**Tpgs1, Tubulin polyglutamylase complex subunit 1, Rattus norvegicus**

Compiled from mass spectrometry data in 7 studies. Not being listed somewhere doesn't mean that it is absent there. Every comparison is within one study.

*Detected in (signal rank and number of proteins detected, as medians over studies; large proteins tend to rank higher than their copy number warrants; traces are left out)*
- spermatids: no. 1600 of 4200 (1 study)
- spermatocytes: no. 1600 of 4300 (1 study)
- Sertoli cells: no. 2600 of 4400 (1 study)
- RCS cells: no. 2300 of 3400 (1 study)
- testis: no. 3300 of 5600 (1 study)
- cortical neurons: no. 3200 of 4700 (1 study)
- frontal cortex: no. 4100 of 6700 (1 study)
- INS-1E cells: no. 6000 of 10000 (1 study)

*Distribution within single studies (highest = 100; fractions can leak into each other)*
- fractions of INS-1E cells: nucleus 100, whole 29, membranes 24, cytoplasm 17

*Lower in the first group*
- 3 days of differentiation vs undifferentiated myoblasts — membrane-enriched fraction of rat L6 myoblast cell line differentiated into myotubes — 1.3× (n=3)
- Torin1 vs untreated, wild type — rat RCS chondrosarcoma cells — 1.5× (n=4)

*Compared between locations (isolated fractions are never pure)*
- nucleus vs total lysate — Rattus norvegicus INS-1E cells — 3.3× higher (n=3)